# Proteome of extracellular Toxoplasma gondii RH ΔKu80 tachyzoites [1-400 of 2001]

Tachyzoites are the fast-dividing form of Toxoplasma gondii that invades and multiplies within host cells. Parasites of the RH ΔKu80 laboratory strain were grown in human foreskin fibroblasts, and released extracellular tachyzoites were separated from host cells by centrifugation and filtration before whole-protein extraction.

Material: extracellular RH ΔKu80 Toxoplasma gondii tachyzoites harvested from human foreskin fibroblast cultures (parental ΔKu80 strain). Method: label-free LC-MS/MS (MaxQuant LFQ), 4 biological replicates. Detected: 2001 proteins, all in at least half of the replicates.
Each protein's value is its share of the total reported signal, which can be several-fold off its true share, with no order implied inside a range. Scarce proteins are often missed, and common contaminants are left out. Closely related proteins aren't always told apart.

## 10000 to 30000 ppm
symbol	protein
TGGT1_205470	putative translation elongation factor 2 family protein
TGGT1_209030	actin ACT1
TGGT1_211680	protein disulfide isomerase
TGGT1_232350	lactate dehydrogenase LDH1
TGGT1_233460	SAG-related sequence SRS29B
TGGT1_244560	putative heat shock protein 90
TGGT1_263090	14-3-3 protein
TGGT1_273760	heat shock protein HSP70
TGGT1_286420A	putative elongation factor 1-alpha (EF-1-ALPHA)
TGGT1_308090	rhoptry protein ROP5
TGGT1_311720	chaperonin protein BiP

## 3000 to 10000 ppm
gene name	name
TGGT1_205700	cyclophilin precursor
TGGT1_209950	putative thioredoxin
TGGT1_214080	toxofilin
TGGT1_216860	DEAD (Asp-Glu-Ala-Asp) box polypeptide DDX39
TGGT1_216880	guanine nucleotide-binding protein
TGGT1_217890	putative alkyl hydroperoxide reductase/ Thiol specific antioxidant/ Mal allergen
TGGT1_219320	acid phosphatase GAP50
TGGT1_219540	cytosolic tRNA-Ala synthetase
TGGT1_220400	actin depolymerizing factor ADF
TGGT1_226960	phosphofructokinase PFKII
TGGT1_231630	alveolin domain containing intermediate filament IMC4
TGGT1_231640	alveolin domain containing intermediate filament IMC1
TGGT1_232710	ribosomal protein RPS3A
TGGT1_235470	myosin A
TGGT1_236040	fructose-1,6-bisphosphate aldolase
TGGT1_239100	ribosomal protein RPS7
TGGT1_239260	histone H4
TGGT1_247550	heat shock protein HSP60
TGGT1_249390	glutamate/leucine/phenylalanine/valine dehydrogenase family protein
TGGT1_249900	putative adenine nucleotide translocator
TGGT1_250770	putative eukaryotic initiation factor-4A
TGGT1_251810	putative translation initiation factor eIF-5A
TGGT1_251870	histone H2Bb
TGGT1_256760	pyruvate kinase PyK1
TGGT1_261950	ATP synthase beta subunit ATP-B
TGGT1_262620	RNA recognition motif-containing protein
TGGT1_266960	beta-tubulin
TGGT1_268850	enolase 2
TGGT1_270250	dense granule protein GRA1
TGGT1_270510	asparaginyl-tRNA synthetase (NOB+tRNA synthase)
TGGT1_271050	SAG-related sequence SRS34A
TGGT1_273090	cell division protein CDC48CY
TGGT1_277270	NTPase II
TGGT1_288360	tryptophanyl-tRNA synthetase (TrpRS2)
TGGT1_288380	heat shock protein HSP90
TGGT1_288650	dense granule protein GRA12
TGGT1_289690	glyceraldehyde-3-phosphate dehydrogenase GAPDH1
TGGT1_300200	histone H2AZ
TGGT1_309120	ribosomal protein RPL4
TGGT1_309590	rhoptry protein ROP1
TGGT1_312630	putative anonymous antigen-1
TGGT1_316310	superoxide dismutase
TGGT1_316400B	alpha tubulin TUBA1
TGGT1_318230	phosphoglycerate kinase PGKI
TGGT1_324600	heat shock protein
TGGT1_363030	rhoptry protein ROP8

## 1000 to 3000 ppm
symbol	protein
TGGT1_201680	putative eukaryotic initiation factor-3 subunit 10
TGGT1_201780	microneme protein MIC2
TGGT1_202680	putative peptidase M16, alpha subunit
TGGT1_203310	dense granule protein GRA7
TGGT1_204020	ribosomal protein RPL8
TGGT1_204050	subtilisin SUB1
TGGT1_204400	putative ATPase synthase subunit alpha
TGGT1_204530	microneme protein MIC11
TGGT1_205250	rhoptry protein ROP18
TGGT1_205340	ribosomal protein RPS12
TGGT1_205440	CCT chaperonin gamma subunit
TGGT1_205558	NAC domain-containing protein
TGGT1_205710	lysine-tRNA ligase
TGGT1_207440	ribosomal protein RPS4
TGGT1_207620	pyridine nucleotide-disulfide oxidoreductase domain-containing protein
TGGT1_207840	ribosomal protein RPS17
TGGT1_208030	microneme protein MIC4
TGGT1_209600	Uncharacterized protein
TGGT1_209910	histone H2Bv
TGGT1_210690	ribosomal protein RPS6
TGGT1_211030	Uncharacterized protein
TGGT1_212290	ribosomal protein RPS19
TGGT1_213350	ribosomal protein RPS15
TGGT1_214290	DJ-1 family protein
TGGT1_214790	glycoprotein
TGGT1_215460	ribosomal protein RPS24
TGGT1_215470	ribosomal protein RPL10A
TGGT1_216000	alveolin domain containing intermediate filament IMC3
TGGT1_216670	FUSE-binding protein 2 / KH-type splicing regulatory protein
TGGT1_217460	glutaminyl-tRNA synthetase (GlnRS)
TGGT1_218410	ribosomal protein RPP0
TGGT1_218780	putative phosphoserine aminotransferase
TGGT1_218820	alba 2
TGGT1_219270	multi-pass transmembrane protein
TGGT1_219310	DnaK family protein
TGGT1_219750	putative cytochrome c
TGGT1_219850	prolyl-tRNA synthetase (ProRS)
TGGT1_221210	cyclophilin
TGGT1_221380	alba 1
TGGT1_221470	Uncharacterized protein
TGGT1_223050	ribosomal protein RPS20
TGGT1_223920	rhoptry neck protein RON3
TGGT1_223940	GAP45 protein
TGGT1_224850	putative polyadenylate binding protein
TGGT1_225050	putative adenosylhomocysteinase
TGGT1_225080	ribosomal protein RPS18
TGGT1_225930	triose-phosphate isomerase TPI-I
TGGT1_226250	DEAD (Asp-Glu-Ala-Asp) box polypeptide DDX3X
TGGT1_226410	EF-1 guanine nucleotide exchange domain-containing protein
TGGT1_226730	aconitate hydratase ACN/IRP
TGGT1_226830	DnaK family protein
TGGT1_226970	ribosomal protein RPS11
TGGT1_227360	ribosomal protein RPL3
TGGT1_227620	dense granule protein GRA2
TGGT1_229010	rhoptry neck protein RON4
TGGT1_229480	putative calcium binding protein precursor
TGGT1_229990	putative T-complex protein 1 subunit alpha
TGGT1_230160	RRM domain-containing protein
TGGT1_230210	alveolin domain containing intermediate filament IMC10
TGGT1_230410	peroxiredoxin PRX3
TGGT1_231140	ribosomal protein RPS25
TGGT1_231850	serine-threonine phosophatase 2C (PP2C)
TGGT1_232250	catalase
TGGT1_232300	ribosomal protein RPS3
TGGT1_232410	PDI family protein
TGGT1_232440	Brf1p family coiled coil protein
TGGT1_234190	putative serine hydroxymethyltransferase 2
TGGT1_234450	ribosomal protein RPS15A
TGGT1_235930	domain K- type RNA binding proteins family protein
TGGT1_235970	putative eukaryotic initiation factor-2 gamma
TGGT1_236210	putative peptidase M16 family potein
TGGT1_236540	RNA recognition motif-containing protein
TGGT1_236650	DEAD (Asp-Glu-Ala-Asp) box polypeptide 17
TGGT1_238010	ribosomal protein RPL23A
TGGT1_238050	nuclease and tudor domain-containing protein
TGGT1_239760	ribosomal protein RPL22
TGGT1_239820	D-3-phosphoglycerate dehydrogenase
TGGT1_240600	putative chaperonin cpn60
TGGT1_240640	casein kinase I
TGGT1_242070	cAMP-dependent protein kinase regulatory subunit
TGGT1_242330	ribosomal protein RPS5
TGGT1_243710	t-complex protein beta subunit
TGGT1_243730	rhoptry protein ROP9
TGGT1_243800	putative long-chain fatty acid CoA ligase
TGGT1_245460	ribosomal protein RPS8
TGGT1_247350	thioredoxin domain-containing protein
TGGT1_247510	fructose-bisphospatase II
TGGT1_247520	Transmembrane protein
TGGT1_248340	GTP-binding nuclear protein ran/tc4
TGGT1_248390	ribosomal protein RPL26
TGGT1_248480	ribosomal protein RPS9
TGGT1_249180	bifunctional dihydrofolate reductase-thymidylate synthase
TGGT1_249270	putative protein disulfide isomerase-related protein (provisional)
TGGT1_251690	putative seryl-tRNA synthetase, cytoplasmic
TGGT1_251780	heat shock protein
TGGT1_253290	valyl-tRNA synthetase
TGGT1_253430	putative asparagine synthetase
TGGT1_255260	apical membrane antigen AMA1
TGGT1_256970	putative vacuolar ATP synthase subunit A
TGGT1_256990	glycyl-tRNA synthetase
TGGT1_257680	myosin light chain MLC1
TGGT1_258580	rhoptry protein ROP17
TGGT1_260260	ribosomal protein RPP1
TGGT1_261240	histone H3
TGGT1_261440	ARM repeats containing protein
TGGT1_261570	ribosomal protein RPL7A
TGGT1_261580	histone H2AX
TGGT1_262670	ribosomal protein RPL18A
TGGT1_262690	ribosomal protein RPL27
TGGT1_263040	ribosomal protein RPS16
TGGT1_263050	ribosomal protein RPL13
TGGT1_263300	eukaryotic porin protein
TGGT1_263700	ribosomal protein RPS14
TGGT1_265450	hexokinase
TGGT1_266060	ribosomal protein RPSA
TGGT1_266070	ribosomal protein RPL31
TGGT1_266640	putative Acetyl-coenzyme A synthetase 2
TGGT1_267060	ribosomal protein RPL14
TGGT1_267400	ribosomal protein RPL32
TGGT1_268200	RNA recognition motif-containing protein
TGGT1_269190	glyceraldehyde-3-phosphate dehydrogenase GAPDH2
TGGT1_270380	ribosomal protein RPS13
TGGT1_272910	T-complex protein 1 delta subunit
TGGT1_273460	eukaryotic translation initiation factor 3 subunit 6 interacting protein
TGGT1_273520	PCI domain-containing protein
TGGT1_275650	Uncharacterized protein
TGGT1_276140	ADP ribosylation factor ARF1
TGGT1_277080	microneme protein MIC5
TGGT1_278990	putative phosphate carrier
TGGT1_279390	putative proliferation-associated protein 2G4
TGGT1_280600	putative histidyl-tRNA synthetase (HisRS)
TGGT1_284560	ribosomal protein RPL9
TGGT1_286580	Serine aminopeptidase S33 domain-containing protein
TGGT1_287500	putative T complex chaperonin
TGGT1_288500	FAD Malate-dehydrogenase (MDH-FAD)
TGGT1_288720	ribosomal protein RPL10
TGGT1_289300	methionyl-tRNA synthetase
TGGT1_289530	ribosomal protein RPL19
TGGT1_289650	PEP-carboxykinase I
TGGT1_290290	ubiquitin-activating enzyme E1 family protein
TGGT1_290660	RNA recognition motif-containing protein
TGGT1_290670	leucyl aminopeptidase LAP
TGGT1_290950	putative clathrin heavy chain
TGGT1_291890	microneme protein MIC1
TGGT1_291960	rhoptry kinase family protein ROP40 (incomplete catalytic triad)
TGGT1_292080	leucyl-tRNA synthetase
TGGT1_292130	ribosomal protein RPL13A
TGGT1_293180	NADP-specific glutamate dehydrogenase
TGGT1_293690	profilin PRF
TGGT1_293870	putative thioredoxin
TGGT1_294620	putative eukaryotic initiation factor-3, subunit 8
TGGT1_294800B	putative elongation factor 1-alpha (EF-1-ALPHA)
TGGT1_295110	rhoptry protein ROP7
TGGT1_295350	putative nucleoside diphosphate kinase
TGGT1_297060	phosphoglycerate mutase PGMII
TGGT1_299050	ribosomal protein RPL17
TGGT1_299210	CTP synthase
TGGT1_300000	ribosomal protein RPL18
TGGT1_300100	rhoptry neck protein RON2
TGGT1_300140	putative elongation factor 1-gamma
TGGT1_300260	threonyl-tRNA synthetase family protein
TGGT1_301440	calcium-dependent protein kinase CDPK1
TGGT1_305520	ribosomal protein RPS2
TGGT1_306060	rhoptry neck protein RON8
TGGT1_308020	SAG-related sequence SRS57
TGGT1_308840	SAG-related sequence SRS51
TGGT1_309210	putative peroxiredoxin 6
TGGT1_309730	thioredoxin reductase
TGGT1_309752	putative succinate-Coenzyme A ligase, beta subunit
TGGT1_309810	ribosomal protein RPP2
TGGT1_309820	ribosomal protein RPL11
TGGT1_310030	putative cyclase-associated protein
TGGT1_310080	AMP-binding enzyme domain-containing protein
TGGT1_310640	phosphorylase family protein
TGGT1_310670	putative glycogen phosphorylase 1
TGGT1_310790	Transmembrane protein
TGGT1_311230	Transmembrane protein
TGGT1_311240	putative DnaJ family chaperone
TGGT1_311470	rhoptry neck protein RON5
TGGT1_312090	ribosomal protein RPL23
TGGT1_313140	isocitrate dehydrogenase
TGGT1_313380	Uncharacterized protein
TGGT1_313390	ribosomal protein RPL6
TGGT1_314810	ribosomal protein RPL7
TGGT1_315320	SAG-related sequence SRS52A
TGGT1_317720	putative eukaryotic translation initiation factor 3 subunit 7
TGGT1_318410	putative TCP-1 chaperonin
TGGT1_318430	malate dehydrogenase MDH
TGGT1_319560	microneme protein MIC3
TGGT1_320050	ribosomal protein RPL5
TGGT1_321500	RNA recognition motif-containing protein
TGGT1_321680	Hyaluronan/mRNA-binding protein domain-containing protein

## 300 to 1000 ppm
gene name	name
TGGT1_200250	microneme protein MIC17A
TGGT1_202370	putative T-complex protein 1, epsilon subunit (TCP-1-epsilon)
TGGT1_202530	aspartate-tRNA ligase
TGGT1_205510	putative nucleolar protein 5
TGGT1_206470	pyruvate dehydrogenase complex subunit PDH-E3II
TGGT1_207640	isoleucyl-tRNA synthetase family protein
TGGT1_209160	myristoyl CoA:protein N-myristoyltransferase
TGGT1_210840	arginyl-tRNA synthetase family protein
TGGT1_211290	rhoptry protein ROP15
TGGT1_213280	SAG-related sequence SRS25
TGGT1_214210	rRNA pseudouridine synthase
TGGT1_214350	putative GTP-binding protein
TGGT1_215260	carbamoylphosphate synthetase
TGGT1_215430	Uncharacterized protein
TGGT1_215590	flavoprotein subunit of succinate dehydrogenase
TGGT1_215980	Transmembrane protein
TGGT1_216650	S15 sporozoite-expressed protein
TGGT1_216790	putative ATP-binding cassette sub-family E member 1
TGGT1_217740	3-ketoacyl-(acyl-carrier-protein) reductase
TGGT1_219800	putative vacuolar ATP synthase subunit b
TGGT1_220100	phosphoribosylpyrophosphate synthetase
TGGT1_220270	alveolin domain containing intermediate filament IMC6
TGGT1_221620	putative beta-tubulin
TGGT1_222220	alveolin domain containing intermediate filament IMC7
TGGT1_222860	putative eukaryotic translation initiation factor
TGGT1_223390	putative activating signal cointegrator 1 complex subunit 3 family 1 ASCC3L1
TGGT1_224350A	putative aminopeptidase N
TGGT1_226030	AGC kinase
TGGT1_227810	rhoptry kinase family protein ROP11 (incomplete catalytic triad)
TGGT1_227948	peptidase M16 inactive domain-containing protein
TGGT1_228190	putative eukaryotic initiation factor-3, subunit 5
TGGT1_228470	ribosomal protein RPL15
TGGT1_229180	HEAT repeat-containing protein
TGGT1_229250A	ribosomal protein RPL28
TGGT1_229360	transaldolase
TGGT1_229670	ribosomal protein RPS23
TGGT1_230420	sarco/endoplasmic reticulum Ca2+-ATPase
TGGT1_230450	bifunctional GMP synthase/glutamine amidotransferase protein
TGGT1_230940	Uncharacterized protein
TGGT1_231410	Uncharacterized protein
TGGT1_231480	putative GCN1
TGGT1_231600	HEAT repeat-containing protein
TGGT1_231970	pre-mRNA processing splicing factor PRP8
TGGT1_232130	Uncharacterized protein
TGGT1_232230	ribosomal protein RPL30
TGGT1_232280	Immune mapped protein 2 N-terminal domain-containing protein
TGGT1_232340	protein phosphatase 2C domain-containing protein
TGGT1_233110	IMP dehydrogenasa
TGGT1_234380	Uncharacterized protein
TGGT1_235020	putative COPI protein
TGGT1_235540	putative eukaryotic initiation factor-2 beta
TGGT1_236570	lysine decarboxylase family protein
TGGT1_238250	ribosomal protein RPL36
TGGT1_239490	dehydrogenase E1 component family protein
TGGT1_240650	putative coatomer protein complex, subunit alpha
TGGT1_242290	putative proteasome subunit alpha1
TGGT1_243570	ribosomal protein RPS26
TGGT1_243960	nuclear transport factor 2 (ntf2) domain-containing protein
TGGT1_244110	nucleosome assembly protein (nap) protein
TGGT1_244200	putative 2-oxoglutarate dehydrogenase e1 component, mitochondrial precursor
TGGT1_245680	ribosomal protein RPL21
TGGT1_247470	putative nucleolar protein
TGGT1_248700	alveolin domain containing intermediate filament IMC12
TGGT1_248810	nuclear factor NF7
TGGT1_248880	GTPase RAB7
TGGT1_249240	putative calmodulin
TGGT1_249530	putative exportin 1
TGGT1_249590	putative proteasome subunit alpha type 5-2
TGGT1_249780	Cyclic phosphodiesterase-like protein
TGGT1_250710	microneme protein MIC10
TGGT1_251500	putative eukaryotic initiation factor-3, subunit 3
TGGT1_251680	putative histamine-releasing factor
TGGT1_252290	putative importin alpha
TGGT1_253820	Immune mapped protein 2 N-terminal domain-containing protein
TGGT1_254440	ribosomal protein RPL12
TGGT1_257990	putative heat shock protein 101
TGGT1_258150	putative proteasome subunit alpha type 7
TGGT1_258410	photosensitized INA-labeled protein PHIL1
TGGT1_259550	dihydropteroate synthase
TGGT1_260440	nuclear factor NF3
TGGT1_260820	IMC sub-compartment protein ISP1
TGGT1_261740	Uncharacterized protein
TGGT1_262040	SAC3/GANP family protein
TGGT1_263070	CMGC kinase, CK2 family
TGGT1_263180	myosin D
TGGT1_263850	Uncharacterized protein
TGGT1_263870	glutamate-tRNA ligase
TGGT1_264610	RNA recognition motif-containing protein
TGGT1_264660	SAG-related sequence SRS44
TGGT1_265330	putative cell-cycle-associated protein kinase GSK
TGGT1_268835	Uncharacterized protein
TGGT1_268950	HTH La-type RNA-binding domain-containing protein
TGGT1_269885A	rhoptry metalloprotease toxolysin TLN1
TGGT1_269980	putative preprotein translocase Sec61
TGGT1_271810	putative lanp
TGGT1_271970	glideosome-associated protein with multiple-membrane spans GAPM3
TGGT1_275690	putative ClpB
TGGT1_275810	ribosomal protein RPS10
TGGT1_278050	putative proteasome subunit alpha type 1
TGGT1_278660	putative P-type ATPase4
TGGT1_278830	glucose-6-phosphate 1-dehydrogenase
TGGT1_278870	myosin F
TGGT1_279380	Uncharacterized protein
TGGT1_279420	Tsp1 domain TSP12 (Precursor),related protein
TGGT1_282055	protein phosphatase PP2C-hn
TGGT1_283780	glucose-6-phosphate isomerase GPI
TGGT1_283850	peptidyl-prolyl cis-trans isomerase
TGGT1_285870	SAG-related sequence SRS20A
TGGT1_285980A	glucosephosphate-mutase GPM1
TGGT1_286120	prolyl endopeptidase
TGGT1_287210	putative proteasome subunit alpha2
TGGT1_288630	putative nucleosome assembly protein (NAP)
TGGT1_289680	Ras-related protein Rab11
TGGT1_289830	putative eukaryotic initiation factor-3, delta subunit
TGGT1_290040	putative macrophage migration inhibitory factor
TGGT1_290160	putative sortilin
TGGT1_290200	NAD/NADP octopine/nopaline dehydrogenase, alpha-helical domain-containing protein
TGGT1_290600	succinyl-CoA-synthetase alpha SCSA
TGGT1_291930	RNA recognition motif-containing protein
TGGT1_292920	putative heat shock protein 75
TGGT1_293340	putative ran binding family protein 1
TGGT1_294350	DEAD/DEAH box helicase domain-containing protein
TGGT1_294670	translation initiation factor 3 subunit
TGGT1_295125	rhoptry protein ROP4
TGGT1_297070	Alpha-carbonic anhydrase domain-containing protein
TGGT1_297500	T-complex protein 1 eta subunit
TGGT1_298610	GYF domain-containing protein
TGGT1_305050	putative calmodulin
TGGT1_305850	RNA recognition motif-containing protein
TGGT1_308860	Uncharacterized protein
TGGT1_310150	AMP-binding enzyme domain-containing protein
TGGT1_310490	ribosomal protein RPL27A
TGGT1_311400	WD domain, G-beta repeat-containing protein
TGGT1_311430	fibrillarin
TGGT1_312110	apicoplast-associated thioredoxin family protein Atrx1
TGGT1_313010	DEAD (Asp-Glu-Ala-Asp) box polypeptide DDX6
TGGT1_313080	Transmembrane protein
TGGT1_313230	eukaryotic initiation factor-2, alpha subunit
TGGT1_313410	proteasome 26S regulatory subunit
TGGT1_315270	Uncharacterized protein
TGGT1_315770	cytochrome p450 superfamily protein
TGGT1_318160	MSP (Major sperm protein) domain-containing protein
TGGT1_318310	transketolase
TGGT1_319920	2-oxo acid dehydrogenases acyltransferase (catalytic domain) domain-containing protein
TGGT1_320020	transporter, major facilitator family protein
TGGT1_320220	putative ubiquinol cytochrome c oxidoreductase
TGGT1_320570	putative elongation factor Tu
TGGT1_320600	cold-shock DNA-binding domain-containing protein
TGGT1_321620	dynamin-related protein DRPB
TGGT1_410370	putative transmembrane protein
TGGT1_411430	rhoptry protein ROP5

Values are each protein's share of the total protein signal, not absolute amounts. Translation factors, chaperones, actin and glycolytic enzymes such as lactate dehydrogenase LDH1 and GAPDH1 rank near the top. Parasite-specific proteins are also prominent, including the main surface antigen SRS29B (SAG1), rhoptry proteins ROP5 and ROP1, toxofilin, the dense granule protein GRA1, myosin A and the inner membrane complex alveolin IMC1. Only parasite sequences were searched, so any carried-over human fibroblast proteins would not appear.